## Homo sapiens TAF12 Transcription initiation factor TFIID subunit 12

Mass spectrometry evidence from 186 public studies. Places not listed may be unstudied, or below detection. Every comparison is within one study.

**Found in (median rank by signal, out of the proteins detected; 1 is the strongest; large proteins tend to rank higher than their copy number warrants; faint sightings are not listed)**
  2-cell embryo  #420 of 6100 (1 study)
  germinal vesicle oocytes  #450 of 6000 (1 study)
  blastocyst  #690 of 5800 (1 study)
  Kasumi-1 cells  #1200 of 3000 (1 study)
  Flp-In T-REx 293 cells  #2100 of 8300 (1 study)
  Merkel cell carcinoma xenograft tumor (Homo sapiens with Mus musculus)  #2800 of 11000 (1 study)
  HMC3 cells  #2900 of 8100 (2 studies, 2700 to 3100)
  OCI-AML2 cells  #1700 of 2700 (1 study)
  SK-N-BE(2) cells  #2900 of 7600 (1 study)
  PSN1 cells  #3200 of 8900 (1 study)
  KM12 cells  #2900 of 6700 (1 study)
  THP-1 macrophages  #2700 of 5500 (2 studies, 1600 to 3800)
  IMR-90 cells  #3200 of 7500 (1 study)
  K029A cells  #3000 of 6300 (1 study)
  HEL cells  #2800 of 5500 (1 study)
  leukemic stem/progenitor cells  #3400 of 7800 (1 study)
  hESC-derived organoids  #3400 of 7200 (1 study)
  mobilized peripheral blood CD34+ cells  #3700 of 8300 (1 study)
  differentiated neural progenitor cells  #3100 of 5900 (1 study)
  iPSC-derived astrocytes  #3400 of 6800 (2 studies, 2900 to 3900)
  KM12L4a cells  #3100 of 5600 (1 study)
  KM12C cells  #3400 of 6800 (1 study)
  SW1463 cells  #3900 of 8600 (1 study)
  SEM cells  #3800 of 8100 (1 study)
  CD4+ T cells  #3800 of 7700 (2 studies, 3200 to 4300)
  HK-2 cells (Homo sapiens with Severe acute respiratory syndrome coronavirus 2)  #2800 of 4300 (1 study)
  T-REx-293 cells  #4100 of 8900 (1 study)
  SUM159PT cells  #3200 of 5500 (1 study)
  colon cancer cells  #3400 of 6100 (1 study)
  MIA PaCa-2 cells  #3900 of 7700 (2 studies, 3400 to 4400)
  T-ALL cells  #3900 of 7500 (1 study)
  HEK293A cells  #3000 of 4400 (1 study)
  H1299 cells  #3900 of 7500 (2 studies)
  MDA-MB-231 cells  #3300 of 5500 (2 studies, 2400 to 4300)
  KM12SM cells  #3700 of 6700 (1 study)
  trophectoderm-like cells  #4300 of 8600 (1 study)
  cancer cell lines  #3900 of 7300 (1 study)
  Jurkat cells  #4000 of 7500 (5 studies, 2200 to 4800)
  A2780 cells  #4100 of 7600 (2 studies, 3400 to 4700)
  PC-3 cells  #4300 of 8300 (2 studies, 3400 to 5100)
  induced hepatocytes  #3600 of 5900 (1 study)
  neural progenitor cells  #3800 of 6500 (2 studies)
  A375 cells  #4100 of 7400 (6 studies, 1900 to 5200)
  Huh7 cells  #4200 of 7800 (4 studies, 3500 to 4900)
  MOLT-4 cells  #3700 of 6100 (1 study)
  iPSC-derived cardiomyocytes  #5000 of 11000 (1 study)
  SNU-C5 cells  #4300 of 8000 (1 study)
  SNU-C5 cells (Homo sapiens with Escherichia coli)  #4600 of 9100 (1 study)
  Flp-In 293 cells  #4200 of 7700 (1 study)
  lymphoma cell lines  #4600 of 9100 (1 study)
  RKO cells  #4200 of 7300 (1 study)
  SW620 cells  #4200 of 7300 (2 studies)
  HEK293T cells  #4400 of 8100 (9 studies, middle half 3700 to 4600)
  neurons  #3700 of 5800 (1 study)
  A431 cells  #4400 of 8000 (2 studies, 3400 to 5400)
  N/TERT-1 keratinocytes  #4100 of 6900 (1 study)
  THP-1 cells  #3900 of 6300 (4 studies, 3200 to 4100)
  neural stem cells  #4600 of 8400 (2 studies, 4400 to 4800)
  MV4-11 cells  #4300 of 7400 (3 studies, 2600 to 4700)
  double-positive cells  #3800 of 5800 (1 study)
  BE(2)-C cells  #4300 of 7400 (1 study)
  induced pluripotent stem cells  #4400 of 7800 (7 studies, 3200 to 5000)
  A375R cells  #3800 of 5600 (1 study)
  MCF-7 cells  #4500 of 7800 (6 studies, 2400 to 5300)
  H441 cells  #4500 of 7700 (2 studies, 3600 to 5400)
  HEK293 Flp-In cells  #4700 of 8400 (1 study)
  SW480 cells  #4400 of 7400 (4 studies, 2900 to 5100)
  HCT116 cells  #4400 of 7200 (7 studies, 3000 to 5200)
  SH-SY5Y cells  #4700 of 8400 (7 studies, 3900 to 6400)
  PANC-1 cells  #4600 of 7800 (3 studies, 4200 to 4700)
  EBC-1 cells  #4400 of 7100 (1 study)
  HEK293 cells  #4500 of 7600 (14 studies, middle half 3900 to 4900)
  MCF7 and T47D cells  #4500 of 7400 (1 study)
  HAP1 cells  #4500 of 7400 (4 studies, 4200 to 5500)
  DAOY cells  #4400 of 7000 (1 study)
  HaCaT cells  #4800 of 8100 (2 studies, 4200 to 5400)
  HMy2.C1R cells  #4700 of 7700 (1 study)
  HT-29 cells  #4600 of 7500 (3 studies, 3600 to 4900)
  HepG2 cells  #4900 of 8200 (5 studies, 3100 to 6100)
  SW1990 cells  #4500 of 7000 (1 study)
  K562 cells  #4700 of 7500 (7 studies, 3400 to 5500)
  A549 cells (Homo sapiens with Influenza A virus)  #5100 of 8800 (2 studies, 4200 to 5900)
  iPSC-derived cardiac cells  #4500 of 6800 (1 study)
  U2OS cells  #4700 of 7500 (4 studies, 4300 to 6100)
  LP-1 cells  #4900 of 8100 (1 study)
  glioma stem cells  #5100 of 8500 (2 studies, 4900 to 5400)
  cerebral organoids  #4900 of 7800 (1 study)
  MFM223 and MDA-MB-231 cells  #4700 of 6900 (1 study)
  Ishikawa cells  #4600 of 6800 (1 study)
  HaCaT cells (Homo sapiens with Human alphaherpesvirus 1)  #4600 of 6600 (1 study)
  prostate cancer cells  #5500 of 9600 (1 study)
  gastric cancer cell lines  #4900 of 7500 (1 study)
  NCI-H660 cells  #5500 of 9500 (1 study)
  iPSC-derived dopaminergic neurons  #5300 of 8800 (1 study)
  OPM-2 cells  #5200 of 8100 (1 study)
  NCI-H2030 cells  #5200 of 7900 (1 study)
  embryoid bodies  #4900 of 7200 (1 study)
  LNCaP cells  #5600 of 8800 (1 study)
  BLM cells  #5200 of 7700 (1 study)
  fibroblasts  #5200 of 7600 (1 study)
  HT-1080 cells  #5600 of 8900 (1 study)
  NCI-H1975 cells  #5300 of 7900 (1 study)
  valve interstitial cells  #5200 of 7600 (1 study)
  A549 cells  #5400 of 8000 (6 studies, 4800 to 6400)
  embryonic stem cells  #5600 of 8400 (2 studies, 4400 to 6700)
  BT-20 cells  #5600 of 8100 (1 study)
  colorectal tumor  #6700 of 10000 (1 study)
  LS180 cells  #7200 of 11000 (1 study)
  MDA-MB-468 cells  #7300 of 11000 (1 study)

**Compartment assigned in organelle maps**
  nucleus  NCI-H2009 cells, NCI-H727 cells, SGBS preadipocytes
  nucleosol  HCC827 cells, MCF7 cells

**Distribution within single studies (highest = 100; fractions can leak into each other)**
  white adipose tissue 100, stromal vascular fraction 13
  fractions of neural stem cells: nucleus 100, whole 39, cytosol 33

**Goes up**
  primary B cells isolated from human peripheral blood and cultured | EBV infection (2 days) vs uninfected | 1.7x (n=3)
  primary B cells isolated from human peripheral blood and cultured | EBV infection (4 days) vs uninfected | 2.2x (n=3)
  primary B cells isolated from human peripheral blood and cultured | EBV infection (7 days) vs uninfected | 2.1x (n=3)
  primary B cells isolated from human peripheral blood and cultured | EBV infection (14 days) vs uninfected | 1.8x (n=3)
  primary B cells isolated from human peripheral blood and cultured | EBV infection (28 days) vs uninfected | 1.8x (n=3)
  human NCI-H1299 lung adenocarcinoma cells | PFN1 overexpression vs empty vector | 1.9x (n=3)
  human HEK293T cells | MG132 vs DMSO in cysteine-free medium | 1.8x (n=4)
  human induced pluripotent stem cells 201B7 vs human dermal fibroblasts HDF1388 in culture | iPSC 201B7 vs parental dermal fibroblasts | 3x (n=3)
  human Ff-I01 iPSCs differentiated into hepatocyte-like cells in 2D culture | day 7 of differentiation vs day 0 iPSCs | 1.5x (n=3)
  human K029A melanoma cells | chronic BRAF-inhibitor resistant vs parental, both DMSO-treated | 1.4x (n=3)

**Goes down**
  FACS-sorted erythroid cells from in vitro differentiation of human CD34+ hematopoietic stem and progenitor cells | orthochromatic stage vs polychromatophilic stage | 1.5x (n=4)
  human HCT116 cells | indisulam (24 h) vs DMSO | 1.6x (n=6)
  proliferative early-passage human IMR90 lung fibroblasts | Inflachromene (5 days) vs untreated | 1.6x (n=3)
  human iPSC-derived cells carrying doxycycline-inducible NGN2, cultured feeder-free | day 7 of neuronal induction vs undifferentiated iPSCs | 3x (n=3)
  human iPSC-derived cells carrying doxycycline-inducible NGN2, cultured feeder-free | day 14 of neuronal induction vs undifferentiated iPSCs | 3x (n=3)
  human KOLF2.1J iPSCs differentiated into neurons in culture | day 28 of neuronal differentiation vs undifferentiated iPSCs | 2.1x (n=5)
  human LNCaP cells grown in charcoal-stripped serum medium | 10 nM R1881 vs ethanol vehicle | 1.7x (n=3)
  pancreatic cells differentiated in vitro from human embryonic stem cell line HUES8 | day 59 duct-like organoids vs day 13 pancreatic progenitors | 1.5x (n=3)
  human PC3 cells | compound T (48 h) vs DMSO | 2.2x (n=3)
  human ReNcell neural stem cells differentiated into neurons | day 8 vs day 0 of neuronal induction, 2D culture | 1.4x (n=2)
  human ReNcell neural stem cells differentiated into neurons | day 18 vs day 0 of neuronal induction, 2D culture | 1.5x (n=2)
  human SW1222 colorectal cancer cells | hypoxia vs normoxia, both at pH 6.4 | 1.8x (n=3)
  human THP-1 cells | Semliki Forest virus infection vs mock | 1.7x (n=4)
  human WI-38 fibroblast cells | aging vs control | 2.1x

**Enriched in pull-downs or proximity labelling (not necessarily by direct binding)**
  RNA pull-downs from nuclear extract of human cultured cells | AMANZI G RNA pull-down vs sense control RNA pull-down | 2.7x (n=3)
  anti-GFP pull-downs from chromatin extracts of human cultured cells | GFP-NLS-TAF2 pull-down vs control pull-down | quantified only in GFP-NLS-TAF2 (n=3)
  BioID streptavidin pull-downs of BirA*-GR from human Flp-In T-REx 293 cells vs streptavidin pull-downs of BirA* control from human Flp-In T-REx 293 cells | BirA*-GR pull-down vs BirA* alone, both with dexamethasone | quantified only in GR Dex (n=2)
  streptavidin pull-downs from human HCT116 cells | base-edited endogenous p53-BirA* fusion vs uncut T2A-BirA* cells (no guide RNA) | quantified only in p53-BirA* fusion (n=3)
  anti-IGF2BP3 or control IgG immunoprecipitates from human HCT116 cells | anti-IGF2BP3 pull-down vs control IgG, DMSO vehicle | 24x (n=3)
  anti-IGF2BP3 or control IgG immunoprecipitates from human HCT116 cells | anti-IGF2BP3 pull-down vs control IgG, tunicamycin | 37x (n=3)
  anti-IGF2BP3 or control IgG immunoprecipitates from human HCT116 cells | anti-IGF2BP3 pull-down with RNase wash vs control IgG, DMSO vehicle | 22x (n=3)
  immunoprecipitates from human U2OS cells | anti-SUMO2/3 IP vs control IgG IP, in wild-type cells | quantified only in WT SUMO2/3 IP (n=3)
  immunoprecipitates from human U2OS cells | anti-SUMO2/3 IP vs control IgG IP, in SENP3 knockout cells | quantified only in KO SUMO2/3 IP (n=3)

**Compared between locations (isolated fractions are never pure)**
  Homo sapiens CD4+ T cells | nucleus vs cytosol, resting cells | 11x higher (n=3)
  Homo sapiens HEK293F cells | nuclear fraction vs cytoplasmic fraction | quantified only in nucleus input (n=4)
  Homo sapiens | HT-29 cells vs iPSCs | 2x higher (n=3)
  human neural stem cells | nucleus vs whole cell input | 2.5x higher (n=4)
  human neural stem cells | nucleus vs cytosol | 3x higher (n=4)
  Homo sapiens | whole adipose tissue vs stromal vascular fraction | 7.6x higher (n=7)

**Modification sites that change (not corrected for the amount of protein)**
  S51 phosphorylation (Q16514): human OVCAR5 ovarian cancer cells | cisplatin for 24 h vs untreated, V5 control cells | 1.6x higher (n=4)
  S51 phosphorylation (Q16514): human retinal pigment epithelial cells | okadaic acid vs untreated | 1.5x lower (n=3)
  S51 phosphorylation (Q16514): differentiated human SGBS adipocytes at day 12 | 2 µM rosiglitazone vs solvent control | 3.5x higher (n=4)
  S51 phosphorylation (Q16514): differentiated human SGBS adipocytes at day 12 vs human SGBS preadipocytes | differentiated adipocytes (solvent) vs preadipocytes | 9.3x lower (n=4)
  S51 phosphorylation (Q16514): human pluripotent stem cells differentiating into cerebral organoids | 4 days vs 0 min of differentiation | 1.3x higher (n=4)
  S51 phosphorylation (Q16514): human pluripotent stem cells differentiating into cerebral organoids | 8 days vs 0 min of differentiation | 1.4x higher (n=4)
  T43 phosphorylation (Q16514): human cardiac myocytes (HCM) in culture | 10% serum (10 min) vs untreated | 4x higher (n=4)
  T43 phosphorylation (Q16514): human HCT116 cells | Salmonella infection for 2 h vs 30 min | 1.5x lower (n=3)
  T43 phosphorylation (Q16514): human MIA PaCa-2 pancreatic cancer cells | MRTX1257 (24 h) vs DMSO | 1.4x lower (n=4)
  T43 phosphorylation (Q16514): human ML-1 cells | 10% serum (10 min) vs untreated | 1.7x higher (n=4)
  T43 phosphorylation (Q16514): human OVCAR5 ovarian cancer cells | cisplatin for 24 h vs untreated, V5 control cells | quantified only in V5 cisplatin 24h (n=4)
  T43 phosphorylation (Q16514): human RPE-1 retinal pigment epithelial cells | DYRK1A(WT)-SFB overexpression vs parental | 2x higher (n=4)
  T43 phosphorylation (Q16514): human RPE-1 retinal pigment epithelial cells | kinase-dead DYRK1A(K188R)-SFB vs wild-type DYRK1A-SFB overexpression | 2.7x lower (n=4)
  T43 phosphorylation (Q16514): human skin-derived mast cells cultured from skin | SCF (8 min) vs untreated | 2.6x higher (n=3)
  T43 phosphorylation (Q16514): human skin-derived mast cells cultured from foreskin tissue | SCF (8 min) vs untreated | 2.6x higher (n=3)
  T43 phosphorylation (Q16514): human SW-480 colorectal adenocarcinoma cells | LB-100 (4 µM, 12 h) vs untreated | 2x higher (n=4)
  T43 phosphorylation (Q16514): human U2OS osteosarcoma cells | ionizing irradiation vs untreated, RNA-Bee lysis | 1.7x lower (n=3)